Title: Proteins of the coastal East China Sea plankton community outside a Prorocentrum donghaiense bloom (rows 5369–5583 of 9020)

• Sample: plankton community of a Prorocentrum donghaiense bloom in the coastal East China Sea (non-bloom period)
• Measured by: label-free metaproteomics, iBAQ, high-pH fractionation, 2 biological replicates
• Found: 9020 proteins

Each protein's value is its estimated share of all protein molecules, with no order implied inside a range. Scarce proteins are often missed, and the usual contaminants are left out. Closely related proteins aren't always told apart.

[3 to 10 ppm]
• 1-765 33 2327 hypothetical protein SDRG_06644 (CL10014.Contig4_All) from Saprolegnia diclina
• 1-2346 37 7074 hypothetical protein SELMODRAFT_173603 (CL10899.Contig3_All) from Selaginella moellendorffii
• 1-139 26 442 PREDICTED: UDP-sugar pyrophosphorylase (CL11624.Contig1_All) from Cucumis melo
• CL11746.Contig2_All from Brassica napus
• 1-516 3 1550 hypothetical protein GUITHDRAFT_159764 (CL1273.Contig3_All) from Guillardia theta
• 1-289 117 983 aldose 1 (CL13734.Contig4_All) from Nannochloropsis gaditana
• 1-196 28 615 putative plastid light harvesting protein isoform 35 (CL15655.Contig1_All) from Aureococcus anophagefferens
• 1-93 17 295 40S ribosomal protein S24 (CL1571.Contig3_All) from Pfiesteria piscicida
• 1-422 57 1322 3-deoxy-7-phosphoheptulonate synthase (CL15897.Contig5_All) from Emiliania huxleyi
• 1-168 80 583 hypothetical protein PHYSODRAFT_354622 (CL15962.Contig9_All) from Phytophthora sojae
• 1-416 97 1344 histidinol dehydrogenase, putative (CL17609.Contig2_All) from Phytophthora infestans
• 1-194 151 732 predicted protein (CL17664.Contig3_All) from Phaeodactylum tricornutum
• 1-120 2 361 DEAD-box RNA helicase (CL17669.Contig2_All) from Chlamydomonas reinhardtii
• 1-78 99 332 hypothetical protein NGA_0459200 (CL19232.Contig1_All) from Nannochloropsis gaditana
• 1-144 43 474 hypothetical protein GUITHDRAFT_163787 (CL19290.Contig1_All) from Guillardia theta
• 1-387 3 1163 alpha-tubulin (CL209.Contig14_All) from Chlorella variabilis
• 1-649 253 2199 hypothetical protein EMIHUDRAFT_98324 (CL21469.Contig1_All) from Emiliania huxleyi
• 40S ribosomal protein S13-1 (CL22273.Contig2_All) from Arabidopsis thaliana
• 1-255 107 871 hypothetical protein AURANDRAFT_70874 (CL22478.Contig3_All) from Aureococcus anophagefferens
• 1-193 3 581 hypothetical protein SPRG_02985 (CL2292.Contig2_All) from Saprolegnia parasitica
• 1-1772 286 5601 hypothetical protein GUITHDRAFT_159505 (CL25194.Contig5_All) from Guillardia theta
• 1-420 367 1626 predicted protein (CL27333.Contig1_All) from Physcomitrella patens
• CL28653.Contig1_All
• 1-484 108 1559 predicted protein (CL29065.Contig4_All) from Micromonas sp. RCC299
• 1-529 97 1683 hypothetical protein GUITHDRAFT_89689 (CL2928.Contig2_All) from Guillardia theta
• 1-817 49 2499 unnamed protein product (CL30309.Contig3_All) from Albugo candida
• 1-684 99 2150 unnamed protein product (CL31432.Contig1_All) from Blastocystis hominis
• 1-481 180 1622 succinyl CoA transferase, putative (CL31512.Contig6_All) from Phytophthora infestans
• 1-356 2 1069 hypothetical protein GUITHDRAFT_97799 (CL32956.Contig1_All) from Guillardia theta
• 1-1209 85 3711 predicted protein (CL33074.Contig3_All) from Physcomitrella patens
• 1-586 467 2224 CAMK/CDPK protein kinase (CL3326.Contig1_All) from Saprolegnia diclina
• 1-751 99 2351 hypothetical protein SPRG_02215 (CL34118.Contig5_All) from Saprolegnia parasitica
• 1-552 159 1814 hypothetical protein GUITHDRAFT_72625 (CL36573.Contig2_All) from Guillardia theta
• 1-308 287 1210 predicted protein (CL37087.Contig4_All) from Hordeum vulgare
• 1-263 52 840 hypothetical protein EMIHUDRAFT_451516 (CL3722.Contig4_All) from Emiliania huxleyi
• CL3826.Contig1_All
• 1-278 2 835 conserved unknown protein (CL39328.Contig1_All) from Ectocarpus siliculosus
• 1-577 227 1957 conserved unknown protein (CL39712.Contig2_All) from Ectocarpus siliculosus
• 1-184 154 705 unnamed protein product (CL39994.Contig1_All) from Blastocystis hominis
• 1-192 79 654 ribosomal protein S7p/S5e (CL40984.Contig2_All) from Helicosporidium sp. ATCC 50920
• 1-136 44 451 ribosomal protein L27 (CL41151.Contig2_All)
• 1-1012 122 3157 Ca2+-transporting ATPase (CL4119.Contig2_All) from Saprolegnia diclina
• 1-507 157 1677 hypothetical protein AURANDRAFT_38992 (CL41247.Contig2_All) from Aureococcus anophagefferens
• 1-713 97 2235 n-ethylmaleimide-sensitive fusion protein (CL41277.Contig3_All) from Nannochloropsis gaditana
• 1-85 16 270 unknown protein (CL41532.Contig2_All) from Heterocapsa triquetra
• 1-107 164 484 predicted protein (CL45413.Contig2_All) from Thalassiosira pseudonana
• 1-218 34 687 hypothetical protein THAOC_08095 (CL46039.Contig1_All) from Thalassiosira oceanica
• 1-432 251 1546 hypothetical protein L914_13280 (CL46524.Contig2_All) from Phytophthora parasitica
• 1-286 108 965 tubulin folding cofactor B (CL47492.Contig2_All) from Heterocapsa rotundata
• 1-313 69 1007 mitochondrial carrier protein (CL51038.Contig2_All) from Emiliania huxleyi
• 1-204 94 705 Ras-like protein Rab-6A (CL54177.Contig4_All) from Saprolegnia diclina
• CL54206.Contig1_All from Brassica napus
• 1-154 50 511 component of cytosolic 80S ribosome and 40S small subunit (CL55550.Contig1_All) from Volvox carteri
• 1-543 73 1701 hypothetical protein AURANDRAFT_18779 (CL56020.Contig2_All) from Aureococcus anophagefferens
• 1-317 1 951 light-harvesting polyprotein precursor (CL5773.Contig1_All) from Amphidinium carterae
• 1-2257 1 6771 dynein heavy chain (CL57857.Contig2_All) from Ectocarpus siliculosus
• 1-151 4 456 small subunit ribosomal protein S13e, cytoplasmic (CL58752.Contig1_All) from Guillardia theta
• 1-174 86 607 hypothetical protein THAOC_13899, partial (CL60485.Contig1_All) from Thalassiosira oceanica
• 1-245 89 823 proteasome alpha 1 subunit (CL61676.Contig4_All) from Phaeodactylum tricornutum
• 1-134 40 441 hypothetical protein PPTG_15525 (CL62340.Contig1_All) from Phytophthora parasitica
• 1-357 1 1071 CBF1-interacting co-repressor CIR, N-terminal domain protein (CL62420.Contig2_All) from Nannochloropsis gaditana
• 1-132 2 397 hypothetical protein OsI_07212 (CL62777.Contig2_All) from Oryza sativa
• 1-202 9 614 predicted protein (CL62818.Contig1_All) from Phaeodactylum tricornutum
• 1-223 3 671 hypothetical protein THAPSDRAFT_1456 (CL6292.Contig7_All) from Thalassiosira pseudonana
• 1-152 157 612 hypothetical protein AURANDRAFT_23050 (CL63096.Contig2_All) from Aureococcus anophagefferens
• 1-234 4 705 conserved unknown protein (CL63765.Contig1_All) from Ectocarpus siliculosus
• 1-632 102 1997 hypothetical protein H257_08873 (CL645.Contig4_All) from Aphanomyces astaci
• 1-644 116 2047 Arsenical pump ATPase, ArsA/Get3 (CL65155.Contig2_All) from Nannochloropsis gaditana
• 1-419 490 1746 hypothetical protein AMTR_s00005p00263980 (CL66637.Contig2_All) from Amborella trichopoda
• 1-258 24 797 RS3A, ribosomal protein 3A 40S small ribosomal subunit (CL66874.Contig2_All) from Thalassiosira pseudonana
• 1-710 876 3005 conserved unknown protein (CL67736.Contig2_All) from Ectocarpus siliculosus
• 1-395 54 1238 predicted protein (CL68179.Contig1_All) from Thalassiosira pseudonana
• 1-569 264 1970 unnamed protein product (CL68472.Contig2_All) from Blastocystis hominis
• 1-455 140 1504 UDP-glucose 6-dehydrogenase (CL68770.Contig3_All) from Phaeodactylum tricornutum
• 1-464 106 1497 methionine S-adenosyl transferase (CL68841.Contig5_All) from Euglena gracilis
• 1-228 2 685 beta-tubulin (CL68926.Contig11_All) from Karlodinium veneficum
• 1-254 3 764 mitochondrial cytochrome c peroxidase (CL6978.Contig4_All) from Karlodinium veneficum
• 1-243 133 861 PREDICTED: V-type proton ATPase subunit D-like (CL733.Contig2_All) from Cicer arietinum
• 1-749 170 2416 hypothetical protein AURANDRAFT_30019 (CL7395.Contig6_All) from Aureococcus anophagefferens
• 1-597 5 1795 myosin D (CL7531.Contig2_All) from Ectocarpus siliculosus
• 1-442 62 1387 hypothetical protein F443_21890 (CL77.Contig3_All) from Phytophthora parasitica
• 1-301 271 1173 predicted protein (CL8049.Contig3_All) from Phaeodactylum tricornutum
• 1-584 123 1874 PREDICTED: arginine--tRNA ligase, cytoplasmic isoform X2 (CL9019.Contig1_All) from Solanum lycopersicum
• 1-173 81 599 ribosomal protein L11 (CL915.Contig23_All) from Karlodinium veneficum
• 1-100 87 386 Major basic nuclear protein 2 (HCc2) from Crypthecodinium cohnii
• 1-107 476 796 Ribosomal protein S11, mitochondrial (RPS11) from Marchantia polymorpha
• 1-219 353 1009 predicted protein, partial (Unigene100626_All) from Micromonas sp. RCC299
• 1-312 95 1030 hypothetical protein EMIHUDRAFT_463708 (Unigene100831_All) from Emiliania huxleyi
• 1-391 83 1255 minus strand hypothetical protein Csa_5G139460 (Unigene101027_All) from Cucumis sativus
• 1-254 30 791 conserved unknown protein (Unigene101130_All) from Ectocarpus siliculosus
• 1-312 59 994 predicted protein (Unigene103100_All) from Micromonas pusilla
• 1-327 224 1204 protein phosphatase 2C-like protein (Unigene103902_All) from Chlamydomonas reinhardtii
• 1-325 24 998 fructose-1,6-bisphosphatase (Unigene104295_All) from Zea mays
• 1-251 57 809 hypothetical protein EMIHUDRAFT_251479 (Unigene104828_All) from Emiliania huxleyi
• 1-448 57 1400 predicted protein (Unigene106495_All) from Micromonas sp. RCC299
• 1-273 3 821 predicted protein (Unigene106543_All) from Hordeum vulgare
• 1-141 27 449 hypothetical protein PHYSODRAFT_353704 (Unigene108767_All) from Phytophthora sojae
• 1-478 145 1578 pyruvate kinase (Unigene111069_All) from Sargassum vachellianum
• 1-434 91 1392 minus strand tubulin beta (Unigene111442_All) from Thalassiosira pseudonana
• 1-431 2395 3687 plus agglutinin (Unigene118103_All) from Chlamydomonas reinhardtii
• 1-120 2 361 unnamed protein product (Unigene118172_All) from Albugo candida
• 1-267 145 945 Bifunctional 3-dehydroquinate dehydratase/shikimate dehydrogenase (Unigene119300_All) from Ectocarpus siliculosus
• 1-274 54 875 predicted protein (Unigene120827_All) from Thalassiosira pseudonana
• 1-206 2 619 ATP synthase subunit alpha, mitochondrial (Unigene12259_All) from Chondrus crispus
• 1-239 109 825 60S ribosomal protein L7e (Unigene122960_All) from Galdieria sulphuraria
• 1-343 125 1153 carboxyl-terminal processing protease (Unigene123570_All) from Nannochloropsis gaditana
• 1-251 129 881 hypothetical protein EMIHUDRAFT_464350 (Unigene123770_All) from Emiliania huxleyi
• 1-584 67 1818 PREDICTED: cleavage stimulation factor subunit 3 (Unigene126619_All) from Eucalyptus grandis
• 1-291 87 959 hypothetical protein EMIHUDRAFT_464972 (Unigene130936_All) from Emiliania huxleyi
• 1-235 1 705 20S proteasome subunit alpha type 1 (Unigene133940_All) from Thalassiosira pseudonana
• 1-605 132 1946 ABC transporter protein (Unigene137929_All) from Emiliania huxleyi
• 1-301 53 955 hypothetical protein GUITHDRAFT_64806 (Unigene140811_All) from Guillardia theta
• 1-257 374 1144 hypothetical protein THAOC_08269 (Unigene141899_All) from Thalassiosira oceanica
• 1-347 262 1302 regulator of telomere elongation helicase (Unigene142705_All) from Emiliania huxleyi
• 1-345 187 1221 hypothetical protein SORBIDRAFT_02g040610 (Unigene143144_All) from Sorghum bicolor
• 1-246 5 742 PREDICTED: Golgi SNAP receptor complex member 1-2 (Unigene143567_All) from Brachypodium distachyon
• 1-323 69 1037 unnamed protein product (Unigene145896_All) from Albugo candida
• Unigene154413_All
• 1-413 46 1284 hypothetical protein F442_11335, partial (Unigene15572_All) from Phytophthora parasitica
• 1-118 1 354 Hypersensitive-induced response protein 2 (Unigene156383_All) from Arabidopsis thaliana
• 1-446 17 1354 hypothetical protein TRIUR3_32478 (Unigene156700_All) from Triticum urartu
• 1-468 165 1568 calcium-dependent protein (Unigene156977_All) from Nannochloropsis gaditana
• 1-286 54 911 hypothetical protein H310_07319 (Unigene157467_All) from Aphanomyces invadans
• 1-619 133 1989 hypothetical protein THAOC_05288 (Unigene157863_All) from Thalassiosira oceanica
• 1-616 103 1950 hypothetical protein AALP_AA8G177200 (Unigene158011_All) from Arabis alpina
• 1-191 195 767 CAMK/CAMKL/AMPK protein kinase (Unigene159476_All) from Aphanomyces invadans
• Unigene161362_All
• 1-332 30 1025 hypothetical protein AURANDRAFT_67970 (Unigene162368_All) from Aureococcus anophagefferens
• Unigene162702_All
• 1-173 94 612 predicted protein (Unigene163082_All) from Phaeodactylum tricornutum
• 1-105 19 333 hypothetical protein THAOC_04852 (Unigene164589_All) from Thalassiosira oceanica
• 1-208 37 660 unknown (Unigene164942_All) from Karlodinium veneficum
• Unigene167291_All
• Unigene171851_All
• 1-438 881 2194 hypothetical protein SDRG_16699 (Unigene172384_All) from Saprolegnia diclina
• 1-139 348 764 triose-phosphate isomerase (Unigene175832_All) from Emiliania huxleyi
• 1-791 99 2471 cell division cycle 48 protein (Unigene175930_All) from Prorocentrum minimum
• 1-291 138 1010 vacuolar protein sorting 26A (Unigene176270_All) from Guillardia theta
• 1-396 329 1516 alpha-glucosidase (Unigene180879_All) from Galdieria sulphuraria
• 1-231 123 815 hypothetical protein H310_14054 (Unigene181229_All) from Aphanomyces invadans
• 1-294 113 994 hypothetical protein EMIHUDRAFT_471311 (Unigene181456_All) from Emiliania huxleyi
• Unigene181791_All
• 1-180 41 580 hypothetical protein PPTG_11091 (Unigene182003_All) from Phytophthora parasitica
• 1-364 96 1187 hypothetical protein F444_09552 (Unigene184898_All) from Phytophthora parasitica
• 1-225 68 742 hypothetical protein THAOC_05863 (Unigene186071_All) from Thalassiosira oceanica
• 1-249 82 828 ubiquitin-like protein (Unigene188184_All) from Phaeodactylum tricornutum
• 1-261 2 784 light-harvesting protein, partial (Unigene1905_All) from Symbiodinium sp. C3
• 1-387 155 1315 eukaryotic initiation factor 4a (Unigene19441_All) from Nannochloropsis gaditana
• 1-182 2 547 light harvesting protein (Unigene194662_All) from Emiliania huxleyi
• 1-189 95 661 peridinin-chl a protein (Unigene20473_All) from Heterocapsa pygmaea
• Unigene205479_All_1
• 1-652 1246 3201 hypothetical protein EMIHUDRAFT_213049 (Unigene20921_All) from Emiliania huxleyi
• Unigene211095_All
• 1-1216 4 3651 predicted protein (Unigene21126_All) from Ostreococcus lucimarinus
• 1-555 81 1745 hypothetical protein VOLCADRAFT_76143 (Unigene21668_All) from Volvox carteri
• 1-418 240 1493 hypothetical protein SELMODRAFT_80912, partial (Unigene21718_All) from Selaginella moellendorffii
• 1-303 55 963 hypothetical protein Tb10.6k15.3460 (Unigene22862_All) from Alexandrium fundyense
• 1-128 4 387 chloroplast soluble peridinin-chlorophyll a-binding protein precursor (Unigene23681_All) from Symbiodinium kawagutii
• Unigene246736_All
• Unigene25924_All
• 1-230 246 935 TIC20 protein, partial (Unigene26613_All) from Prorocentrum minimum
• 1-88 17 280 queuine tRNA-ribosyltransferase domain-containing protein, putative (Unigene273921_All) from Phytophthora infestans
• 1-476 2 1429 heat shock protein 70 / HSP70 (ISS) (Unigene279794_All) from Ostreococcus tauri
• 1-266 5 802 calreticulin (Unigene282013_All) from Pfiesteria piscicida
• 1-132 5 400 extrinsic protein in photosystem II (Unigene289748_All) from Chaetoceros gracilis
• 1-405 171 1385 unknown (Unigene308608_All) from Picea sitchensis
• 1-357 44 1114 predicted protein (Unigene33361_All) from Bathycoccus prasinos
• 1-285 350 1204 hypothetical protein VOLCADRAFT_98343 (Unigene3375_All) from Volvox carteri
• 1-390 1 1170 light-harvesting protein, partial (Unigene35_All) from Symbiodinium sp. C3
• 1-108 7 330 hypothetical protein CHLNCDRAFT_56045 (Unigene364586_All) from Chlorella variabilis
• 1-149 76 522 chloroplast photosystem II 12 kDa extrinsic protein (Unigene3668_All) from Heterocapsa triquetra
• Unigene381244_All
• 1-306 19 936 hypothetical protein THAOC_00127 (Unigene40980_All) from Thalassiosira oceanica
• 1-181 1 543 predicted protein (Unigene411164_All) from Phaeodactylum tricornutum
• 1-175 53 577 expressed unknown protein (Unigene414241_All) from Ectocarpus siliculosus
• 1-171 2 514 ferredoxin--NADP+ reductase (Unigene420589_All) from Thalassiosira pseudonana
• 1-260 396 1175 hypothetical protein F444_21682 (Unigene42278_All) from Phytophthora parasitica
• 1-138 15 428 ribosomal protein S17 component of cytosolic 80S ribosome and 40S small subunit (Unigene423288_All) from Coccomyxa subellipsoidea
• 1-179 594 1130 predicted protein (Unigene431676_All) from Thalassiosira pseudonana
• 1-174 2 523 gdp-mannose 4,6-dehydratase (Unigene435154_All) from Phaeodactylum tricornutum
• 1-156 217 684 hypothetical protein THAOC_14262, partial (Unigene441266_All) from Thalassiosira oceanica
• 1-316 94 1041 hypothetical protein L915_05954 (Unigene45812_All) from Phytophthora parasitica
• 1-300 26 925 hypothetical protein H310_06740 (Unigene463257_All) from Aphanomyces invadans
• 1-402 121 1326 hypothetical protein OsI_05588 (Unigene46468_All) from Oryza sativa
• Unigene466820_All
• 1-539 26 1642 PREDICTED: probable aldehyde dehydrogenase-like (Unigene469709_All) from Setaria italica
• 1-299 100 996 ADP,ATP carrier protein (Unigene48986_All) from Auxenochlorella protothecoides
• 1-160 1 480 putative fructose-bisphosphate aldolase 3, chloroplastic (Unigene506_All) from Auxenochlorella protothecoides
• Unigene520432_All_1
• 1-402 191 1396 sulfolipid biosynthesis protein (Unigene525273_All) from Thalassiosira pseudonana
• 1-181 37 579 Molecular chaperones GRP78/BiP/KAR2, HSP70 superfamily (Unigene551423_All) from Ectocarpus siliculosus
• 1-121 133 495 predicted protein (Unigene55848_All) from Phaeodactylum tricornutum
• 1-214 26 667 hypothetical protein EMIHUDRAFT_456985 (Unigene56092_All) from Emiliania huxleyi
• 1-181 25 567 RS7, ribosomal protein 7 (Unigene57179_All) from Thalassiosira pseudonana
• Unigene583927_All_1
• Peridinin-chlorophyll a-binding protein, chloroplastic (Unigene60002_All) from Symbiodinium sp.
• 1-712 109 2244 putative 3-hydroxyacyl-CoA dehydrogenase (Unigene60362_All) from Emiliania huxleyi
• 1-389 132 1298 hypothetical protein VOLCADRAFT_121426 (Unigene60905_All) from Volvox carteri
• 1-534 630 2231 hypothetical protein AURANDRAFT_71567 (Unigene61682_All) from Aureococcus anophagefferens
• 1-196 361 948 unknown (Unigene626_All) from Prorocentrum minimum
• 1-604 157 1968 hypothetical protein SDRG_07708 (Unigene62852_All) from Saprolegnia diclina
• 1-383 113 1261 hypothetical protein EMIHUDRAFT_42839, partial (Unigene65158_All) from Emiliania huxleyi
• Unigene75316_All
• 1-132 47 442 60S ribosomal protein L32-1 (Unigene7693_All) from Phytophthora infestans
• 1-220 83 742 hypothetical protein VOLCADRAFT_107252 (Unigene77138_All) from Volvox carteri
• 1-219 90 746 14-3-3 protein (Unigene78565_All) from Heterocapsa rotundata
• 1-193 80 658 ribosomal protein S5 (Unigene78703_All) from Amphidinium carterae
• 1-329 809 1795 malate-quinone oxidoreductase (Unigene79630_All) from Karenia brevis
• 1-651 75 2027 nucleolar GTP-binding protein (Unigene80060_All) from Coccomyxa subellipsoidea
• 1-450 475 1824 3-methyl-2-oxobutanoate dehydrogenase (Unigene82088_All) from Emiliania huxleyi
• 1-340 131 1150 glyceraldehyde-3-phosphate dehydrogenase (Unigene82158_All) from Odontella sinensis
• 1-490 49 1518 PREDICTED: ATP-dependent RNA helicase-like protein DB10 (Unigene85287_All) from Nicotiana tomentosiformis
• Unigene87107_All
• 1-150 25 474 hypothetical protein AURANDRAFT_20379 (Unigene88583_All) from Aureococcus anophagefferens
• 1-134 53 454 hypothetical protein M569_00188 (Unigene96412_All) from Genlisea aurea